essB, Type VII secretion system protein EssB, Staphylococcus aureus

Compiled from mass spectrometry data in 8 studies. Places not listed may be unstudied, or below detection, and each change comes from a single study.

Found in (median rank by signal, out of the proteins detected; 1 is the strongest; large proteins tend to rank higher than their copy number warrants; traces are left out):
* cultured cells — no. 920 of 1600 (4 studies, 690 to 990)

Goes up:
* A549 cell infection environment vs TSB medium, in ciprofloxacin-sensitive Staphylococcus aureus (strain NCTC 8325 background): 1.9-fold (n=3)
* 3.13 µM I16 vs DMSO, exponential phase, in Staphylococcus aureus NCTC 8325 cultures in exponential growth phase: 1.8-fold (n=3)
* 6 h vs 3 h of growth, in secreted proteins from Staphylococcus aureus USA300 LAC cultures grown in TSB: 2-fold (n=4)
* cefazolin (16 µg/mL) vs untreated, in Staphylococcus aureus USA300 JE2 cultures in BHI broth: 7.7-fold (n=3)
* growth in milk vs growth on BHI, in Staphylococcus aureus JE2 (MRSA) cultures grown on agar: 12-fold (n=5)
* growth in milk vs growth on bovine serum, in Staphylococcus aureus JE2 (MRSA) cultures grown on agar: 8.2-fold (n=5)

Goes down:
* ciprofloxacin-resistant vs ciprofloxacin-sensitive strain, both in TSB medium, in ciprofloxacin-resistant Staphylococcus aureus (strain NCTC 8325 background) vs ciprofloxacin-sensitive Staphylococcus aureus (strain NCTC 8325 background): 2.6-fold (n=3)
* monensin-resistant mutant 2 vs susceptible parent strain, in Staphylococcus aureus USA300 JE2 strains grown in Mueller-Hinton broth: 1.7-fold (n=2)
* monensin-resistant mutant 3 vs susceptible parent strain, in Staphylococcus aureus USA300 JE2 strains grown in Mueller-Hinton broth: 2.2-fold (n=2)
* monensin-resistant mutant 4 vs susceptible parent strain, in Staphylococcus aureus USA300 JE2 strains grown in Mueller-Hinton broth: 1.6-fold (n=2)
* 16 h vs 3 h of growth, in cells of Staphylococcus aureus USA300 LAC grown in TSB: 1.6-fold (n=4)